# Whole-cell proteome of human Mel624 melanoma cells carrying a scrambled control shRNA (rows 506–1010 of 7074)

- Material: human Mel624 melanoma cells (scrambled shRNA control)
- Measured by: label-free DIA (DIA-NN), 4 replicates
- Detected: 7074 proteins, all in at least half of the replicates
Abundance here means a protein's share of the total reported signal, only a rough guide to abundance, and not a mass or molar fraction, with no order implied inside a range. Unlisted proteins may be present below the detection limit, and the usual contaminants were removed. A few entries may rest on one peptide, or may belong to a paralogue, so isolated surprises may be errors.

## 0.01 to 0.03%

| Gene | Name |
| --- | --- |
| ACAA1 | 3-ketoacyl-CoA thiolase, peroxisomal |
| ACAA2 | 3-ketoacyl-CoA thiolase, mitochondrial |
| ACAD9 | Complex I assembly factor ACAD9, mitochondrial |
| ACIN1 | Apoptotic chromatin condensation inducer in the nucleus |
| ACLY | ATP-citrate synthase |
| ACOT1 | Acyl-coenzyme A thioesterase 1 |
| ACOT13 | Acyl-coenzyme A thioesterase 13 |
| ACSL4/ACSL3 | Long-chain-fatty-acid--CoA ligase 4 |
| ACTN1 | Alpha-actinin-1 |
| ACTR2 | Actin-related protein 2 |
| ADAM10 | Disintegrin and metalloproteinase domain-containing protein 10 |
| ADAR | Double-stranded RNA-specific adenosine deaminase |
| ADPGK | ADP-dependent glucokinase |
| AFG3L2 | Mitochondrial inner membrane m-AAA protease component AFG3L2 |
| AK3 | GTP:AMP phosphotransferase AK3, mitochondrial |
| AK4 | Adenylate kinase 4, mitochondrial |
| AKAP8 | A-kinase anchor protein 8 |
| ALDH18A1 | Delta-1-pyrroline-5-carboxylate synthase |
| ALDH2 | Aldehyde dehydrogenase, mitochondrial |
| ALDH9A1 | 4-trimethylaminobutyraldehyde dehydrogenase |
| ALG5 | Dolichyl-phosphate beta-glucosyltransferase |
| ANP32A | Acidic leucine-rich nuclear phosphoprotein 32 family member A |
| AP2S1 | AP-2 complex subunit sigma |
| API5 | Apoptosis inhibitor 5 |
| APMAP | Adipocyte plasma membrane-associated protein |
| APOE | Apolipoprotein E |
| ARGLU1 | Arginine and glutamate-rich protein 1 |
| ARHGDIA | Rho GDP-dissociation inhibitor 1 |
| ARL8A/ARL8B | ADP-ribosylation factor-like protein 8A |
| ARL8B | ADP-ribosylation factor-like protein 8B |
| ARPC3 | Actin-related protein 2/3 complex subunit 3 |
| ASAH1 | Acid ceramidase |
| ASPH | Aspartyl/asparaginyl beta-hydroxylase |
| ATAD3A | ATPase family AAA domain-containing protein 3A |
| ATAD3B/ATAD3A | ATPase family AAA domain-containing protein 3B |
| ATP2B4 | Plasma membrane calcium-transporting ATPase 4 |
| ATP5IF1 | ATPase inhibitor, mitochondrial |
| ATP5PF | ATP synthase peripheral stalk subunit F6, mitochondrial |
| ATP6V0A1 | V-type proton ATPase 116 kDa subunit a 1 |
| ATP6V0D1 | V-type proton ATPase subunit d 1 |
| ATP6V1A | V-type proton ATPase catalytic subunit A |
| ATP6V1B1/ATP6V1B2 | V-type proton ATPase subunit B, kidney isoform |
| ATP6V1B2 | V-type proton ATPase subunit B, brain isoform |
| ATP6V1E1 | V-type proton ATPase subunit E 1 |
| BAZ1B | Tyrosine-protein kinase BAZ1B |
| BCL7A/BCL7C/BCL7B | B-cell CLL/lymphoma 7 protein family member A |
| BPTF | Nucleosome-remodeling factor subunit BPTF |
| BRD4 | Bromodomain-containing protein 4 |
| BRIX1 | Ribosome biogenesis protein BRX1 homolog |
| C1QBP | Complement component 1 Q subcomponent-binding protein, mitochondrial |
| CAP1 | Adenylyl cyclase-associated protein 1 |
| CAPRIN1 | Caprin-1 |
| CAPZA2/CAPZA1 | F-actin-capping protein subunit alpha-2 |
| CAPZB | F-actin-capping protein subunit beta |
| CAT | Catalase |
| CCAR1 | Cell division cycle and apoptosis regulator protein 1 |
| CCDC51 | Mitochondrial potassium channel |
| CCT2 | T-complex protein 1 subunit beta |
| CCT4 | T-complex protein 1 subunit delta |
| CCT5 | T-complex protein 1 subunit epsilon |
| CCT6A | T-complex protein 1 subunit zeta |
| CCT7 | T-complex protein 1 subunit eta |
| CD59 | CD59 glycoprotein |
| CDC27 | Cell division cycle protein 27 homolog |
| CDC42 | Cell division control protein 42 homolog |
| CDC5L | Cell division cycle 5-like protein |
| CDK11B/CDK11A | Cyclin-dependent kinase 11B |
| CDK2 | Cyclin-dependent kinase 2 |
| CELF1 | CUGBP Elav-like family member 1 |
| CHD4 | Chromodomain-helicase-DNA-binding protein 4 |
| CHPT1 | Cholinephosphotransferase 1 |
| CHTOP | Chromatin target of PRMT1 protein |
| CKAP4 | Cytoskeleton-associated protein 4 |
| CKMT1A | Creatine kinase U-type, mitochondrial |
| CLPP | ATP-dependent Clp protease proteolytic subunit, mitochondrial |
| CLPTM1 | Putative lipid scramblase CLPTM1 |
| CNPY2 | Protein canopy homolog 2 |
| COA3 | Cytochrome c oxidase assembly factor 3 homolog, mitochondrial |
| COIL | Coilin |
| COL18A1 | Collagen alpha-1(XVIII) chain |
| COLGALT2 | Procollagen galactosyltransferase 2 |
| COMT | Catechol O-methyltransferase |
| COX8A | Cytochrome c oxidase subunit 8A, mitochondrial |
| CPSF6 | Cleavage and polyadenylation specificity factor subunit 6 |
| CPSF7 | Cleavage and polyadenylation specificity factor subunit 7 |
| CRYZ | Quinone oxidoreductase |
| CSE1L | Exportin-2 |
| CSNK2B | Casein kinase II subunit beta |
| CTNNA1 | Catenin alpha-1 |
| CTNNB1 | Catenin beta-1 |
| CTNND1 | Catenin delta-1 |
| CTSC | Dipeptidyl peptidase 1 |
| CTSL | Procathepsin L |
| CTSZ | Cathepsin Z |
| CYB5B | Cytochrome b5 type B |
| CYB5R1 | NADH-cytochrome b5 reductase 1 |
| CYC1 | Cytochrome c1, heme protein, mitochondrial |
| CYP27A1 | Sterol 26-hydroxylase, mitochondrial |
| DBI | Acyl-CoA-binding protein |
| DDB1 | DNA damage-binding protein 1 |
| DDRGK1 | DDRGK domain-containing protein 1 |
| DDT | D-dopachrome decarboxylase |
| DDX1 | ATP-dependent RNA helicase DDX1 |
| DDX23 | Probable ATP-dependent RNA helicase DDX23 |
| DDX47 | Probable ATP-dependent RNA helicase DDX47 |
| DECR1 | 2,4-dienoyl-CoA reductase [(3E)-enoyl-CoA-producing], mitochondrial |
| DEK | Protein DEK |
| DERL1 | Derlin-1 |
| DHCR24 | Delta(24)-sterol reductase |
| DHX30 | ATP-dependent RNA helicase DHX30 |
| DIABLO | Diablo IAP-binding mitochondrial protein |
| DIDO1 | Death-inducer obliterator 1 |
| DKC1 | H/ACA ribonucleoprotein complex subunit DKC1 |
| DNAH1 | Dynein axonemal heavy chain 1 |
| DNAJA3 | DnaJ homolog subfamily A member 3, mitochondrial |
| DNAJC3 | DnaJ homolog subfamily C member 3 |
| DPM1 | Dolichol-phosphate mannosyltransferase subunit 1 |
| DPYSL2 | Dihydropyrimidinase-related protein 2 |
| DSTN | Destrin |
| DTYMK | Thymidylate kinase |
| DUT | Deoxyuridine 5'-triphosphate nucleotidohydrolase, mitochondrial |
| EBNA1BP2 | Probable rRNA-processing protein EBP2 |
| ECE1 | Endothelin-converting enzyme 1 |
| ECH1 | Delta(3,5)-Delta(2,4)-dienoyl-CoA isomerase, mitochondrial |
| ECI1 | Enoyl-CoA delta isomerase 1, mitochondrial |
| ECI2 | Enoyl-CoA delta isomerase 2 |
| ECM1 | Extracellular matrix protein 1 |
| EEF1B2 | Elongation factor 1-beta |
| EEF1D | Elongation factor 1-delta |
| EEF1G | Elongation factor 1-gamma |
| EFTUD2 | 116 kDa U5 small nuclear ribonucleoprotein component |
| EIF2S1 | Eukaryotic translation initiation factor 2 subunit 1 |
| EIF2S2 | Eukaryotic translation initiation factor 2 subunit 2 |
| EIF2S3 | Eukaryotic translation initiation factor 2 subunit 3 |
| EIF3B | Eukaryotic translation initiation factor 3 subunit B |
| EIF3C | Eukaryotic translation initiation factor 3 subunit C |
| EIF3E | Eukaryotic translation initiation factor 3 subunit E |
| EIF3G | Eukaryotic translation initiation factor 3 subunit G |
| EIF3H | Eukaryotic translation initiation factor 3 subunit H |
| EIF4A3 | Eukaryotic initiation factor 4A-III |
| EIF4B | Eukaryotic translation initiation factor 4B |
| EIF4G1 | Eukaryotic translation initiation factor 4 gamma 1 |
| EIF4H | Eukaryotic translation initiation factor 4H |
| EIF6 | Eukaryotic translation initiation factor 6 |
| EPB41L2 | Band 4.1-like protein 2 |
| ERLIN2 | Erlin-2 |
| ERO1A | ERO1-like protein alpha |
| EXOSC5 | Exosome complex component RRP46 |
| EZR/MSN/RDX | Ezrin |
| FAM162A | Protein FAM162A |
| FAM32A | Protein FAM32A |
| FCRLA | Fc receptor-like A |
| FEN1 | Flap endonuclease 1 |
| FKBP8 | Peptidyl-prolyl cis-trans isomerase FKBP8 |
| FKBP9 | Peptidyl-prolyl cis-trans isomerase FKBP9 |
| FLNA | Filamin-A |
| FMN1 | Formin-1 |
| FTSJ3 | pre-rRNA 2'-O-ribose RNA methyltransferase FTSJ3 |
| FUBP1 | Far upstream element-binding protein 1 |
| FUBP3 | Far upstream element-binding protein 3 |
| FXR1/FXR2/FMR1 | RNA-binding protein FXR1 |
| G3BP2 | Ras GTPase-activating protein-binding protein 2 |
| GALNT2 | Polypeptide N-acetylgalactosaminyltransferase 2 |
| GAR1 | H/ACA ribonucleoprotein complex subunit 1 |
| GATAD2B | Transcriptional repressor p66-beta |
| GATD3 | Glutamine amidotransferase-like class 1 domain-containing protein 3, mitochondrial |
| GFM1 | Elongation factor G, mitochondrial |
| GLS | Glutaminase kidney isoform, mitochondrial |
| GNAI2 | Guanine nucleotide-binding protein G(i) subunit alpha-2 |
| GNAI3 | Guanine nucleotide-binding protein G(i) subunit alpha-3 |
| GNAO1 | Guanine nucleotide-binding protein G(o) subunit alpha |
| GNB1/GNB2/GNB4 | Guanine nucleotide-binding protein G(I)/G(S)/G(T) subunit beta-1 |
| GPD2 | Glycerol-3-phosphate dehydrogenase, mitochondrial |
| GRSF1 | G-rich sequence factor 1 |
| GTF2I | General transcription factor II-I |
| H1-0 | Histone H1.0 |
| H1-1 | Histone H1.1 |
| H1-10 | Histone H1.10 |
| H2BC12/H2BC11/H2BC12L | Histone H2B type 1-K |
| HACD3 | Very-long-chain (3R)-3-hydroxyacyl-CoA dehydratase 3 |
| HCFC1 | Host cell factor 1 |
| HIBCH | 3-hydroxyisobutyryl-CoA hydrolase, mitochondrial |
| HINT1 | Adenosine 5'-monophosphoramidase HINT1 |
| HK1/HK2/HKDC1 | Hexokinase-1 |
| HLA-A | HLA class I histocompatibility antigen, A alpha chain |
| HMGA2 | High mobility group protein HMGI-C |
| HMOX2 | Heme oxygenase 2 |
| HNRNPUL1 | Heterogeneous nuclear ribonucleoprotein U-like protein 1 |
| HSD17B4 | Peroxisomal multifunctional enzyme type 2 |
| HSP90AB4P | Putative heat shock protein HSP 90-beta 4 |
| HSPA1L | Heat shock 70 kDa protein 1-like |
| HSPA4 | Heat shock 70 kDa protein 4 |
| HSPA4L/HSPA4/HSPH1 | Heat shock 70 kDa protein 4L |
| HSPB1 | Heat shock protein beta-1 |
| IARS2 | Isoleucine--tRNA ligase, mitochondrial |
| IDH2 | Isocitrate dehydrogenase [NADP], mitochondrial |
| IDH3G | Isocitrate dehydrogenase [NAD] subunit gamma, mitochondrial |
| IGF2R | Cation-independent mannose-6-phosphate receptor |
| IGSF8 | Immunoglobulin superfamily member 8 |
| ILF2 | Interleukin enhancer-binding factor 2 |
| ILVBL | 2-hydroxyacyl-CoA lyase 2 |
| IMP4 | U3 small nucleolar ribonucleoprotein protein IMP4 |
| IMPDH2 | Inosine-5'-monophosphate dehydrogenase 2 |
| IVD | Isovaleryl-CoA dehydrogenase, mitochondrial |
| KANK2 | KN motif and ankyrin repeat domain-containing protein 2 |
| KPNA2 | Importin subunit alpha-1 |
| LBR | Delta(14)-sterol reductase LBR |
| LEMD2 | LEM domain-containing protein 2 |
| LETM1 | Mitochondrial proton/calcium exchanger protein |
| LGALS3BP | Galectin-3-binding protein |
| LIG3 | DNA ligase 3 |
| LIMA1 | LIM domain and actin-binding protein 1 |
| LIMD2/LIMA1 | LIM domain-containing protein 2 |
| LMAN1 | Protein ERGIC-53 |
| LMF2 | Lipase maturation factor 2 |
| LONP1 | Lon protease homolog, mitochondrial |
| LPCAT2 | Lysophosphatidylcholine acyltransferase 2 |
| LSM4 | U6 snRNA-associated Sm-like protein LSm4 |
| LSM6 | U6 snRNA-associated Sm-like protein LSm6 |
| LSM7 | U6 snRNA-associated Sm-like protein LSm7 |
| M6PR | Cation-dependent mannose-6-phosphate receptor |
| MAGOH/MAGOHB | Protein mago nashi homolog |
| MAGT1 | Dolichyl-diphosphooligosaccharide--protein glycosyltransferase subunit MAGT1 |
| MANF | Mesencephalic astrocyte-derived neurotrophic factor |
| MARS1 | Methionine--tRNA ligase, cytoplasmic |
| MAVS | Mitochondrial antiviral-signaling protein |
| ME2 | NAD-dependent malic enzyme, mitochondrial |
| MELTF | Melanotransferrin |
| MERTK | Tyrosine-protein kinase Mer |
| MESD | LRP chaperone MESD |
| MICOS10 | MICOS complex subunit MIC10 |
| MICOS13 | MICOS complex subunit MIC13 |
| MIPEP | Mitochondrial intermediate peptidase |
| MITF/TFE3 | Microphthalmia-associated transcription factor |
| MKI67 | Proliferation marker protein Ki-67 |
| MLPH | Melanophilin |
| MME | Neprilysin |
| MMP14 | Matrix metalloproteinase-14 |
| MRPL21 | Large ribosomal subunit protein bL21m |
| MRPL38 | Large ribosomal subunit protein mL38 |
| MRPL43 | Large ribosomal subunit protein mL43 |
| MRPL45 | Large ribosomal subunit protein mL45 |
| MRPL50 | Large ribosomal subunit protein mL50 |
| MRPL54 | Large ribosomal subunit protein mL54 |
| MRPS16 | Small ribosomal subunit protein bS16m |
| MRPS22 | Small ribosomal subunit protein mS22 |
| MRPS25 | Small ribosomal subunit protein mS25 |
| MRPS26 | Small ribosomal subunit protein mS26 |
| MRPS34 | Small ribosomal subunit protein mS34 |
| MRPS5 | Small ribosomal subunit protein uS5m |
| MRPS6 | Small ribosomal subunit protein bS6m |
| MRTO4 | mRNA turnover protein 4 homolog |
| MTA2 | Metastasis-associated protein MTA2 |
| MTCH2 | Mitochondrial carrier homolog 2 |
| MTHFD1L | Monofunctional C1-tetrahydrofolate synthase, mitochondrial |
| MTX2 | Metaxin-2 |
| MYH9/MYH10 | Myosin-9 |
| MYL12B/MYL12A | Myosin regulatory light chain 12B |
| MYO9B | Unconventional myosin-IXb |
| NACA | Nascent polypeptide-associated complex subunit alpha, muscle-specific form |
| NAP1L1/NAP1L4 | Nucleosome assembly protein 1-like 1 |
| NAT10 | RNA cytidine acetyltransferase |
| NAXE | NAD(P)H-hydrate epimerase |
| NCLN | BOS complex subunit NCLN |
| NDUFA13 | NADH dehydrogenase [ubiquinone] 1 alpha subcomplex subunit 13 |
| NDUFA5 | NADH dehydrogenase [ubiquinone] 1 alpha subcomplex subunit 5 |
| NDUFA8 | NADH dehydrogenase [ubiquinone] 1 alpha subcomplex subunit 8 |
| NDUFAB1 | Acyl carrier protein, mitochondrial |
| NDUFAF3 | NADH dehydrogenase [ubiquinone] 1 alpha subcomplex assembly factor 3 |
| NDUFAF4 | NADH dehydrogenase [ubiquinone] 1 alpha subcomplex assembly factor 4 |
| NDUFB3 | NADH dehydrogenase [ubiquinone] 1 beta subcomplex subunit 3 |
| NDUFB4 | NADH dehydrogenase [ubiquinone] 1 beta subcomplex subunit 4 |
| NDUFB7 | NADH dehydrogenase [ubiquinone] 1 beta subcomplex subunit 7 |
| NDUFB9 | NADH dehydrogenase [ubiquinone] 1 beta subcomplex subunit 9 |
| NDUFS2 | NADH dehydrogenase [ubiquinone] iron-sulfur protein 2, mitochondrial |
| NDUFS4 | NADH dehydrogenase [ubiquinone] iron-sulfur protein 4, mitochondrial |
| NDUFS5 | NADH dehydrogenase [ubiquinone] iron-sulfur protein 5 |
| NDUFS7 | NADH dehydrogenase [ubiquinone] iron-sulfur protein 7, mitochondrial |
| NDUFS8 | NADH dehydrogenase [ubiquinone] iron-sulfur protein 8, mitochondrial |
| NDUFV2 | NADH dehydrogenase [ubiquinone] flavoprotein 2, mitochondrial |
| NDUFV3 | NADH dehydrogenase [ubiquinone] flavoprotein 3, mitochondrial |
| NENF | Neudesin |
| NEU1 | Sialidase-1 |
| NIPSNAP1 | Protein NipSnap homolog 1 |
| NIPSNAP2 | Protein NipSnap homolog 2 |
| NOL7 | U3 small nucleolar RNA-associated protein NOL7 |
| NOMO3/NOMO1/NOMO2 | BOS complex subunit NOMO3 |
| NOP16 | Nucleolar protein 16 |
| NOP2 | 28S rRNA (cytosine(4447)-C(5))-methyltransferase |
| NPC2 | NPC intracellular cholesterol transporter 2 |
| NQO1 | NAD(P)H dehydrogenase [quinone] 1 |
| NSD3 | Histone-lysine N-methyltransferase NSD3 |
| NT5C3A | Cytosolic 5'-nucleotidase 3A |
| NUCKS1 | Nuclear ubiquitous casein and cyclin-dependent kinase substrate 1 |
| NUDC | Nuclear migration protein nudC |
| NUDT21 | Cleavage and polyadenylation specificity factor subunit 5 |
| NUP153 | Nuclear pore complex protein Nup153 |
| NUP214 | Nuclear pore complex protein Nup214 |
| NUP50 | Nuclear pore complex protein Nup50 |
| NUP93 | Nuclear pore complex protein Nup93 |
| NUSAP1 | Nucleolar and spindle-associated protein 1 |
| OAT | Ornithine aminotransferase, mitochondrial |
| OGDH/OGDHL | 2-oxoglutarate dehydrogenase complex component E1 |
| OPA1 | Dynamin-like GTPase OPA1, mitochondrial |
| OSTM1 | Osteopetrosis-associated transmembrane protein 1 |
| PABPN1 | Polyadenylate-binding protein 2 |
| PAF1 | RNA polymerase II-associated factor 1 homolog |
| PAGE5 | P antigen family member 5 |
| PAICS | Bifunctional phosphoribosylaminoimidazole carboxylase/phosphoribosylaminoimidazole succinocarboxamide synthetase |
| PCBP2 | Poly(rC)-binding protein 2 |
| PCMT1 | Protein-L-isoaspartate(D-aspartate) O-methyltransferase |
| PCNT | Pericentrin |
| PDHA1 | Pyruvate dehydrogenase E1 component subunit alpha, somatic form, mitochondrial |
| PDHB | Pyruvate dehydrogenase E1 component subunit beta, mitochondrial |
| PDS5B | Sister chromatid cohesion protein PDS5 homolog B |
| PEBP1 | Phosphatidylethanolamine-binding protein 1 |
| PES1 | Pescadillo homolog |
| PGRMC2 | Membrane-associated progesterone receptor component 2 |
| PHC2 | Polyhomeotic-like protein 2 |
| PHF5A | PHD finger-like domain-containing protein 5A |
| PHGDH | D-3-phosphoglycerate dehydrogenase |
| PKN2 | Serine/threonine-protein kinase N2 |
| PLEC | Plectin |
| PLOD1 | Procollagen-lysine,2-oxoglutarate 5-dioxygenase 1 |
| PLS3 | Plastin-3 |
| PLSCR1 | Phospholipid scramblase 1 |
| PNN | Pinin |
| PNPT1 | Polyribonucleotide nucleotidyltransferase 1, mitochondrial |
| POGZ | Pogo transposable element with ZNF domain |
| POLR2E | DNA-directed RNA polymerases I, II, and III subunit RPABC1 |
| POLR2F | DNA-directed RNA polymerases I, II, and III subunit RPABC2 |
| POLR2L | DNA-directed RNA polymerases I, II, and III subunit RPABC5 |
| PPP2R1A | Serine/threonine-protein phosphatase 2A 65 kDa regulatory subunit A alpha isoform |
| PQBP1 | Polyglutamine-binding protein 1 |
| PRDX4 | Peroxiredoxin-4 |
| PRKDC | DNA-dependent protein kinase catalytic subunit |
| PRPF4 | U4/U6 small nuclear ribonucleoprotein Prp4 |
| PRPF40A | Pre-mRNA-processing factor 40 homolog A |
| PRPF6 | Pre-mRNA-processing factor 6 |
| PRPF8 | Pre-mRNA-processing-splicing factor 8 |
| PSIP1 | PC4 and SFRS1-interacting protein |
| PSMA6 | Proteasome subunit alpha type-6 |
| PSMA7 | Proteasome subunit alpha type-7 |
| PSMC1 | 26S proteasome regulatory subunit 4 |
| PSMC4/PSMC1/PSMC5 | 26S proteasome regulatory subunit 6B |
| PSPC1 | Paraspeckle component 1 |
| PTBP2 | Polypyrimidine tract-binding protein 2 |
| PTGES3 | Prostaglandin E synthase 3 |
| PTMA | Prothymosin alpha |
| PTPN1 | Tyrosine-protein phosphatase non-receptor type 1 |
| PTRH2 | Peptidyl-tRNA hydrolase 2, mitochondrial |
| PUF60 | Poly(U)-binding-splicing factor PUF60 |
| PUM3 | Pumilio homolog 3 |
| RAB10 | Ras-related protein Rab-10 |
| RAB11B | Ras-related protein Rab-11B |
| RAB14 | Ras-related protein Rab-14 |
| RAB2A | Ras-related protein Rab-2A |
| RAB4A | Ras-related protein Rab-4A |
| RAC1 | Ras-related C3 botulinum toxin substrate 1 |
| RAN | GTP-binding nuclear protein Ran |
| RANBP1 | Ran-specific GTPase-activating protein |
| RANBP2 | E3 SUMO-protein ligase RanBP2 |
| RANGAP1 | Ran GTPase-activating protein 1 |
| RBM17 | Splicing factor 45 |
| RBM25 | RNA-binding protein 25 |
| RBM4 | RNA-binding protein 4 |
| RBM8A | RNA-binding protein 8A |
| RCC1 | Regulator of chromosome condensation |
| RCN1 | Reticulocalbin-1 |
| RCN2 | Reticulocalbin-2 |
| RDX | Radixin |
| RMC1 | Regulator of MON1-CCZ1 complex |
| ROMO1 | Reactive oxygen species modulator 1 |
| RPL37 | Large ribosomal subunit protein eL37 |
| RPL37A | Large ribosomal subunit protein eL43 |
| RPL38 | Large ribosomal subunit protein eL38 |
| RPL9 | Large ribosomal subunit protein uL6 |
| RPS24 | Small ribosomal subunit protein eS24 |
| RPS29 | Small ribosomal subunit protein uS14 |
| RPS4Y1/RPS4X | Small ribosomal subunit protein eS4, Y isoform 1 |
| RPS6KA3/RPS6KA1 | Ribosomal protein S6 kinase alpha-3 |
| RRBP1 | Ribosome-binding protein 1 |
| RRP1 | Ribosomal RNA processing protein 1 homolog A |
| RRP12 | RRP12-like protein |
| RRP1B | Ribosomal RNA processing protein 1 homolog B |
| RRP9 | U3 small nucleolar RNA-interacting protein 2 |
| RTCB | RNA-splicing ligase RtcB homolog |
| RTRAF | RNA transcription, translation and transport factor protein |
| RUVBL1 | RuvB-like 1 |
| RUVBL2 | RuvB-like 2 |
| S100A11 | Protein S100-A11 |
| SAMM50 | Sorting and assembly machinery component 50 homolog |
| SCO1 | Protein SCO1 homolog, mitochondrial |
| SDHA | Succinate dehydrogenase [ubiquinone] flavoprotein subunit, mitochondrial |
| SDHB | Succinate dehydrogenase [ubiquinone] iron-sulfur subunit, mitochondrial |
| SEC61A1 | Protein transport protein Sec61 subunit alpha isoform 1 |
| SEC62 | Translocation protein SEC62 |
| SEC63 | Translocation protein SEC63 homolog |
| SEPTIN9 | Septin-9 |
| SERBP1 | SERPINE1 mRNA-binding protein 1 |
| SF1 | Splicing factor 1 |
| SF3A1 | Splicing factor 3A subunit 1 |
| SF3A3 | Splicing factor 3A subunit 3 |
| SF3B1 | Splicing factor 3B subunit 1 |
| SF3B3 | Splicing factor 3B subunit 3 |
| SF3B5 | Splicing factor 3B subunit 5 |
| SF3B6 | Splicing factor 3B subunit 6 |
| SFN/YWHAG/YWHAZ/… | 14-3-3 protein sigma |
| SFXN3 | Sideroflexin-3 |
| SKP1 | S-phase kinase-associated protein 1 |
| SLC1A5 | Neutral amino acid transporter B(0) |
| SLC25A11 | Mitochondrial 2-oxoglutarate/malate carrier protein |
| SLC25A24 | Mitochondrial adenyl nucleotide antiporter SLC25A24 |
| SLC27A3 | Long-chain fatty acid transport protein 3 |
| SLC7A1 | High affinity cationic amino acid transporter 1 |
| SMARCA4 | SWI/SNF-related matrix-associated actin-dependent regulator of chromatin subfamily A member 4 |
| SMARCA5 | SWI/SNF-related matrix-associated actin-dependent regulator of chromatin subfamily A member 5 |
| SMARCB1 | SWI/SNF-related matrix-associated actin-dependent regulator of chromatin subfamily B member 1 |
| SMARCC1 | SWI/SNF complex subunit SMARCC1 |
| SMC3 | Structural maintenance of chromosomes protein 3 |
| SMU1 | WD40 repeat-containing protein SMU1 |
| SNAP23 | Synaptosomal-associated protein 23 |
| SNRNP200 | U5 small nuclear ribonucleoprotein 200 kDa helicase |
| SNRNP40 | U5 small nuclear ribonucleoprotein 40 kDa protein |
| SNRPA | U1 small nuclear ribonucleoprotein A |
| SNRPB2 | U2 small nuclear ribonucleoprotein B'' |
| SNRPC | U1 small nuclear ribonucleoprotein C |
| SOD1 | Superoxide dismutase [Cu-Zn] |
| SON | Protein SON |
| SPCS3 | Signal peptidase complex subunit 3 |
| SPR | Sepiapterin reductase |
| SRP14 | Signal recognition particle 14 kDa protein |
| SRPRB | Signal recognition particle receptor subunit beta |
| SRRM1 | Serine/arginine repetitive matrix protein 1 |
| SRRT | Serrate RNA effector molecule homolog |
| SSRP1 | FACT complex subunit SSRP1 |
| ST13 | Hsc70-interacting protein |
| STMN1/STMN2 | Stathmin |
| STT3B | Dolichyl-diphosphooligosaccharide--protein glycosyltransferase subunit STT3B |
| STX12 | Syntaxin-12 |
| STXBP1 | Syntaxin-binding protein 1 |
| SUCLA2 | Succinate--CoA ligase [ADP-forming] subunit beta, mitochondrial |
| SUCLG2 | Succinate--CoA ligase [GDP-forming] subunit beta, mitochondrial |
| SUMO1 | Small ubiquitin-related modifier 1 |
| SUMO3/SUMO2 | Small ubiquitin-related modifier 3 |
| SURF4 | Surfeit locus protein 4 |
| TBRG4 | FAST kinase domain-containing protein 4 |
| TCOF1 | Treacle protein |
| TCP1 | T-complex protein 1 subunit alpha |
| TEAD1 | Transcriptional enhancer factor TEF-1 |
| TFAM | Transcription factor A, mitochondrial |
| THBS2 | Thrombospondin-2 |
| TIA1/TIAL1 | Cytotoxic granule associated RNA binding protein TIA1 |
| TIMM44 | Mitochondrial import inner membrane translocase subunit TIM44 |
| TIMM50 | Mitochondrial import inner membrane translocase subunit TIM50 |
| TIMM8B | Mitochondrial import inner membrane translocase subunit Tim8 B |
| TMED10 | Transmembrane emp24 domain-containing protein 10 |
| TMED5 | Transmembrane emp24 domain-containing protein 5 |
| TMED9 | Transmembrane emp24 domain-containing protein 9 |
| TMEM33 | Transmembrane protein 33 |
| TMEM43 | Transmembrane protein 43 |
| TMX2 | Thioredoxin-related transmembrane protein 2 |
| TOMM40 | Mitochondrial import receptor subunit TOM40 homolog |
| TOMM5 | Mitochondrial import receptor subunit TOM5 homolog |
| TOMM70 | Mitochondrial import receptor subunit TOM70 |
| TOP2A/TOP2B | DNA topoisomerase 2-alpha |
| TOP2B | DNA topoisomerase 2-beta |
| TOR1AIP1 | Torsin-1A-interacting protein 1 |
| TPP1 | Tripeptidyl-peptidase 1 |
| TPR | Nucleoprotein TPR |
| TRA2A | Transformer-2 protein homolog alpha |
| TRIR | Telomerase RNA component interacting RNase |
| TRMT10C | tRNA methyltransferase 10 homolog C |
| TSPAN3 | Tetraspanin-3 |
| TUBA3C/TUBA3D/TUBA1B/… | Tubulin alpha-3C chain |
| TXN | Thioredoxin |
| TYRP1 | 5,6-dihydroxyindole-2-carboxylic acid oxidase |
| U2SURP | U2 snRNP-associated SURP motif-containing protein |
| UBE2G2 | Ubiquitin-conjugating enzyme E2 G2 |
| UBE2I | SUMO-conjugating enzyme UBC9 |
| UBE2N | Ubiquitin-conjugating enzyme E2 N |
| UBE2V1/UBE2V2 | Ubiquitin-conjugating enzyme E2 variant 1 |
| UGGT1 | UDP-glucose:glycoprotein glucosyltransferase 1 |
| UQCRB | Cytochrome b-c1 complex subunit 7 |
| UQCRH | Cytochrome b-c1 complex subunit 6, mitochondrial |
| UQCRQ | Cytochrome b-c1 complex subunit 8 |
| USP10 | Ubiquitin carboxyl-terminal hydrolase 10 |
| USP39 | Ubiquitin carboxyl-terminal hydrolase 39 |
| UTP20 | Small subunit processome component 20 homolog |
| UTRN | Utrophin |
| VAMP2/VAMP3 | Vesicle-associated membrane protein 2 |
| VAPB | Vesicle-associated membrane protein-associated protein B/C |
| VDAC3 | Non-selective voltage-gated ion channel VDAC3 |
| VKORC1 | Vitamin K epoxide reductase complex subunit 1 |
| WBP11 | WW domain-binding protein 11 |
| WDR12 | Ribosome biogenesis protein WDR12 |
| WDR3 | WD repeat-containing protein 3 |
| WDR43 | WD repeat-containing protein 43 |
| XRN2 | 5'-3' exoribonuclease 2 |
| YBX3/YBX1 | Y-box-binding protein 3 |
| YWHAE | 14-3-3 protein epsilon |
| ZC3H11B | Zinc finger CCCH domain-containing protein 11B |
| ZFR | Zinc finger RNA-binding protein |
| ZMPSTE24 | CAAX prenyl protease 1 homolog |
| ZNF326 | DBIRD complex subunit ZNF326 |